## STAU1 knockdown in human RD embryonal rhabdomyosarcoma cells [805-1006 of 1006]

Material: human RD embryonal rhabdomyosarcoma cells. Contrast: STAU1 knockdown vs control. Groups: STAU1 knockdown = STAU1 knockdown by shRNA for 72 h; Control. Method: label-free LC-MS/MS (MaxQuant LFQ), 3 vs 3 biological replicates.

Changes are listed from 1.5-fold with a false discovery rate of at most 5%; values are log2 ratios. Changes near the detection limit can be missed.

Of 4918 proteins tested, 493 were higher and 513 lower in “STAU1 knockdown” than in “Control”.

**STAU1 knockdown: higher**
* GIGYF2, GRB10-interacting GYF protein 2 — +0.7
* MYL6B, Myosin light chain 6B — +0.7
* B3GALT6, Beta-1,3-galactosyltransferase 6 — +0.7
* BLVRB, Flavin reductase (NADPH) — +0.7
* IGF2BP3, Insulin-like growth factor 2 mRNA-binding protein 3 — +0.7
* DRG2, Developmentally-regulated GTP-binding protein 2 — +0.7
* SMARCD3, SWI/SNF-related matrix-associated actin-dependent regulator of chromatin subfamily D member 3 — +0.7
* PKN2, Serine/threonine-protein kinase N2 — +0.7
* MCMBP, Mini-chromosome maintenance complex-binding protein — +0.7
* METTL2A, tRNA N(3)-cytidine methyltransferase METTL2A — +0.7
* XPO1, Exportin-1 — +0.7
* TTC9C, Tetratricopeptide repeat protein 9C — +0.7
* PFAS, Phosphoribosylformylglycinamidine synthase — +0.7
* TCF3, Transcription factor E2-alpha — +0.7
* PSMD10, 26S proteasome non-ATPase regulatory subunit 10 — +0.7
* PFKM, ATP-dependent 6-phosphofructokinase, muscle type — +0.7
* PCBP1, Poly(rC)-binding protein 1 — +0.7
* PPM1G, Protein phosphatase 1G — +0.7
* VPS4B, Vacuolar protein sorting-associated protein 4B — +0.7
* LRRC47, Leucine-rich repeat-containing protein 47 — +0.7
* TUBA4A, Tubulin alpha-4A chain — +0.7
* SCYL1, N-terminal kinase-like protein — +0.7
* KIF11, Kinesin-like protein KIF11 — +0.7
* GART, Trifunctional purine biosynthetic protein adenosine-3 — +0.7
* CBR1, Carbonyl reductase [NADPH] 1 — +0.7
* HGS, Hepatocyte growth factor-regulated tyrosine kinase substrate — +0.7
* RANBP3, Ran-binding protein 3 — +0.7
* UBE2G2, Ubiquitin-conjugating enzyme E2 G2 — +0.7
* HEXB, Beta-hexosaminidase subunit beta — +0.6
* ARMT1, Damage-control phosphatase ARMT1 — +0.6
* STMN2, Stathmin-2 — +0.6
* TPP2, Tripeptidyl-peptidase 2 — +0.6
* KPNA2, Importin subunit alpha-1 — +0.6
* CBR3, Carbonyl reductase [NADPH] 3 — +0.6
* TTLL12, Tubulin--tyrosine ligase-like protein 12 — +0.6
* PACSIN2, Protein kinase C and casein kinase substrate in neurons protein 2 — +0.6
* NUDT14, Uridine diphosphate glucose pyrophosphatase NUDT14 — +0.6
* TCEAL3/TCEAL6/TCEAL5, Transcription elongation factor A protein-like 3 — +0.6
* ECPAS, Proteasome adapter and scaffold protein ECM29 — +0.6
* DTYMK, Thymidylate kinase — +0.6
* TUBB2A, Tubulin beta-2A chain — +0.6
* BDH2, Dehydrogenase/reductase SDR family member 6 — +0.6
* TPP1, Tripeptidyl-peptidase 1 — +0.6
* TFG, Protein TFG — +0.6
* NCAPG, Condensin complex subunit 3 — +0.6
* HP1BP3, Heterochromatin protein 1-binding protein 3 — +0.6
* MRE11, Double-strand break repair protein MRE11 — +0.6
* MTPN, Myotrophin — +0.6
* MCM7, DNA replication licensing factor MCM7 — +0.6
* ACP1, Low molecular weight phosphotyrosine protein phosphatase — +0.6
* ACADS, Short-chain specific acyl-CoA dehydrogenase, mitochondrial — +0.6
* NMNAT1, Nicotinamide/nicotinic acid mononucleotide adenylyltransferase 1 — +0.6
* PALS2, Protein PALS2 — +0.6
* MTPAP, Poly(A) RNA polymerase, mitochondrial — +0.6
* MYH10, Myosin-10 — +0.6
* POLD2, DNA polymerase delta subunit 2 — +0.6
* ENO1, Alpha-enolase — +0.6
* CT45A3/CT45A1/CT45A2, Cancer/testis antigen family 45 member A3 — +0.6
* NUDT1, Oxidized purine nucleoside triphosphate hydrolase — +0.6
* CDK11B, Cyclin-dependent kinase 11B — +0.6
* TMSB10, Thymosin beta-10 — +0.6
* TIMELESS, Protein timeless homolog — +0.6
* ZNF598, E3 ubiquitin-protein ligase ZNF598 — +0.6
* HINT2, Adenosine 5'-monophosphoramidase HINT2 — +0.6
* CLIC4, Chloride intracellular channel protein 4 — +0.6
* AHCYL1, S-adenosylhomocysteine hydrolase-like protein 1 — +0.6
* MEMO1, Protein MEMO1 — +0.6
* UBE2T, Ubiquitin-conjugating enzyme E2 T — +0.6
* SRBD1, S1 RNA-binding domain-containing protein 1 — +0.6
* ZNF512, Zinc finger protein 512 — +0.6
* HIBADH, 3-hydroxyisobutyrate dehydrogenase, mitochondrial — +0.6
* PDS5B, Sister chromatid cohesion protein PDS5 homolog B — +0.6
* RABGAP1, Rab GTPase-activating protein 1 — +0.6
* SUMO3, Small ubiquitin-related modifier 3 — +0.6
* STRIP1, Striatin-interacting protein 1 — +0.6
* CNDP2, Cytosolic non-specific dipeptidase — +0.6
* TTC27, Tetratricopeptide repeat protein 27 — +0.6
* GINS2, DNA replication complex GINS protein PSF2 — +0.6
* DHX38, Pre-mRNA-splicing factor ATP-dependent RNA helicase PRP16 — +0.6
* PYGL, Glycogen phosphorylase, liver form — +0.6
* UBFD1, Ubiquitin domain-containing protein UBFD1 — +0.6
* EEA1, Early endosome antigen 1 — +0.6
* GNPDA1, Glucosamine-6-phosphate deaminase 1 — +0.6
* DUT, Deoxyuridine 5'-triphosphate nucleotidohydrolase, mitochondrial — +0.6
* PAAF1, Proteasomal ATPase-associated factor 1 — +0.6
* RIC8A, Chaperone Ric-8A — +0.6
* HSD17B11, Estradiol 17-beta-dehydrogenase 11 — +0.6
* UBE2V1, Ubiquitin-conjugating enzyme E2 variant 1 — +0.6
* SEPTIN7, Septin-7 — +0.6
* PRPS1, Ribose-phosphate pyrophosphokinase 1 — +0.6
* HDHD2, Haloacid dehalogenase-like hydrolase domain-containing protein 2 — +0.6
* PDXDC1, Pyridoxal-dependent decarboxylase domain-containing protein 1 — +0.6

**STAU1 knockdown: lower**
* MAN1C1, Mannosyl-oligosaccharide 1,2-alpha-mannosidase IC — -0.7
* TRUB1, Pseudouridylate synthase TRUB1 — -0.7
* MRPS18A, Large ribosomal subunit protein mL66 — -0.7
* NDUFB10, NADH dehydrogenase [ubiquinone] 1 beta subcomplex subunit 10 — -0.7
* FYTTD1, UAP56-interacting factor — -0.7
* MNAT1, CDK-activating kinase assembly factor MAT1 — -0.7
* SERINC1, Serine incorporator 1 — -0.7
* MGST1, Microsomal glutathione S-transferase 1 — -0.7
* ASPH, Aspartyl/asparaginyl beta-hydroxylase — -0.7
* NDUFAB1, Acyl carrier protein, mitochondrial — -0.7
* NME4, Nucleoside diphosphate kinase, mitochondrial — -0.7
* VARS2, Valine--tRNA ligase, mitochondrial — -0.7
* NCOA5, Nuclear receptor coactivator 5 — -0.7
* NDUFB4, NADH dehydrogenase [ubiquinone] 1 beta subcomplex subunit 4 — -0.7
* CCDC59, Thyroid transcription factor 1-associated protein 26 — -0.7
* HMGN1, Non-histone chromosomal protein HMG-14 — -0.7
* HSPA9, Stress-70 protein, mitochondrial — -0.7
* NDUFS7, NADH dehydrogenase [ubiquinone] iron-sulfur protein 7, mitochondrial — -0.7
* LLPH, Protein LLP homolog — -0.7
* IGF2, Insulin-like growth factor 2 — -0.7
* HS2ST1, Heparan sulfate 2-O-sulfotransferase 1 — -0.7
* ECHS1, Enoyl-CoA hydratase, mitochondrial — -0.7
* PLOD2, Procollagen-lysine,2-oxoglutarate 5-dioxygenase 2 — -0.7
* YIPF5, Protein YIPF5 — -0.7
* SQSTM1, Sequestosome-1 — -0.7
* UGCG, Ceramide glucosyltransferase — -0.7
* ALDH16A1, Aldehyde dehydrogenase family 16 member A1 — -0.7
* FASTKD2, FAST kinase domain-containing protein 2, mitochondrial — -0.7
* ELOVL5, Very long chain fatty acid elongase 5 — -0.7
* MLEC, Malectin — -0.7
* CHP1, Calcineurin B homologous protein 1 — -0.7
* USP19, Ubiquitin carboxyl-terminal hydrolase 19 — -0.7
* HSP90B1, Endoplasmin — -0.7
* NCSTN, Nicastrin — -0.7
* COX5A, Cytochrome c oxidase subunit 5A, mitochondrial — -0.7
* CD44, CD44 antigen — -0.7
* NT5DC2, 5'-nucleotidase domain-containing protein 2 — -0.7
* PANX1, Pannexin-1 — -0.7
* PCID2, PCI domain-containing protein 2 — -0.7
* ERP29, Endoplasmic reticulum resident protein 29 — -0.7
* S100A10, Protein S100-A10 — -0.7
* HNRNPUL1, Heterogeneous nuclear ribonucleoprotein U-like protein 1 — -0.6
* SCAMP3, Secretory carrier-associated membrane protein 3 — -0.6
* RRP12, RRP12-like protein — -0.6
* RAB21, Ras-related protein Rab-21 — -0.6
* MBLAC2, Acyl-coenzyme A thioesterase MBLAC2 — -0.6
* CPNE3, Copine-3 — -0.6
* TIMM50, Mitochondrial import inner membrane translocase subunit TIM50 — -0.6
* EBNA1BP2, Probable rRNA-processing protein EBP2 — -0.6
* LPCAT4, Lysophospholipid acyltransferase LPCAT4 — -0.6
* MALSU1, Mitochondrial assembly of ribosomal large subunit protein 1 — -0.6
* ETFA, Electron transfer flavoprotein subunit alpha, mitochondrial — -0.6
* SLC25A3, Solute carrier family 25 member 3 — -0.6
* REEP5, Receptor expression-enhancing protein 5 — -0.6
* SPAG9, C-Jun-amino-terminal kinase-interacting protein 4 — -0.6
* MRPS7, Small ribosomal subunit protein uS7m — -0.6
* SRPRA, Signal recognition particle receptor subunit alpha — -0.6
* HSDL1, Inactive hydroxysteroid dehydrogenase-like protein 1 — -0.6
* ECI1, Enoyl-CoA delta isomerase 1, mitochondrial — -0.6
* TMEM65, Transmembrane protein 65 — -0.6
* CMC2, COX assembly mitochondrial protein 2 homolog — -0.6
* PDCD11, Protein RRP5 homolog — -0.6
* MRPL3, Large ribosomal subunit protein uL3m — -0.6
* SHOC2, Leucine-rich repeat protein SHOC-2 — -0.6
* IGF2R, Cation-independent mannose-6-phosphate receptor — -0.6
* SLC25A22, Mitochondrial glutamate carrier 1 — -0.6
* GNL2, Nucleolar GTP-binding protein 2 — -0.6
* IARS2, Isoleucine--tRNA ligase, mitochondrial — -0.6
* ALKBH7, Alpha-ketoglutarate-dependent dioxygenase alkB homolog 7, mitochondrial — -0.6
* CARS2, Probable cysteine--tRNA ligase, mitochondrial — -0.6
* ZNF664, Zinc finger protein 664 — -0.6
* MRPS15, Small ribosomal subunit protein uS15m — -0.6
* XYLT2, Xylosyltransferase 2 — -0.6
* STX10, Syntaxin-10 — -0.6
* ZCCHC8, Zinc finger CCHC domain-containing protein 8 — -0.6
* SEC23B, Protein transport protein Sec23B — -0.6
* ZNF280C, Zinc finger protein 280C — -0.6
* GUF1, Translation factor GUF1, mitochondrial — -0.6
* YARS2, Tyrosine--tRNA ligase, mitochondrial — -0.6
* MAN1B1, Endoplasmic reticulum mannosyl-oligosaccharide 1,2-alpha-mannosidase — -0.6
* ATG5, Autophagy protein 5 — -0.6
* DICER1, Endoribonuclease Dicer — -0.6
* SOAT1, Sterol O-acyltransferase 1 — -0.6
* GNL3, Guanine nucleotide-binding protein-like 3 — -0.6
* MRPL13, Large ribosomal subunit protein uL13m — -0.6
* TMEM43, Transmembrane protein 43 — -0.6
* MTHFS, 5-formyltetrahydrofolate cyclo-ligase — -0.6
* PPIC, Peptidyl-prolyl cis-trans isomerase C — -0.6
* MRPS11, Small ribosomal subunit protein uS11m — -0.6
* EBP, 3-beta-hydroxysteroid-Delta(8),Delta(7)-isomerase — -0.6
* ACSF3, Malonate--CoA ligase ACSF3, mitochondrial — -0.6
* MRPL37, Large ribosomal subunit protein mL37 — -0.6
* MPHOSPH10, U3 small nucleolar ribonucleoprotein protein MPP10 — -0.6
* MFN2, Mitofusin-2 — -0.6
* NOMO2/NOMO3, BOS complex subunit NOMO2 — -0.6
* NDUFB5, NADH dehydrogenase [ubiquinone] 1 beta subcomplex subunit 5, mitochondrial — -0.6
* MRC2, C-type mannose receptor 2 — -0.6
* PHIP, PH-interacting protein — -0.6
* TOMM7, Mitochondrial import receptor subunit TOM7 homolog — -0.6
* BCS1L, Mitochondrial chaperone BCS1 — -0.6
* ORMDL2, ORM1-like protein 2 — -0.6
* ADAR, Double-stranded RNA-specific adenosine deaminase — -0.6
* TOMM6, Mitochondrial import receptor subunit TOM6 homolog — -0.6
* FSTL1, Follistatin-related protein 1 — -0.6
* TBL3, Transducin beta-like protein 3 — -0.6
* PIR, Pirin — -0.6
* FDFT1, Squalene synthase — -0.6
* ALDH1B1, Aldehyde dehydrogenase X, mitochondrial — -0.6
* VCL, Vinculin — -0.6
* DLG1, Disks large homolog 1 — -0.6